Glycine max ifs1 – Isoflavone synthase

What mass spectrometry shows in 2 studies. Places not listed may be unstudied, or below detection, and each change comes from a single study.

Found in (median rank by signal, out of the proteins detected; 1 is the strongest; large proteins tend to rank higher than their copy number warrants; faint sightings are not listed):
  miso (microbial community with Glycine max)	#240 of 1200 (1 study)
  tofu	#500 of 1300 (1 study)
  tempeh (microbial community with Glycine max)	#520 of 1100 (1 study)
  root	#3000 of 5500 (1 study)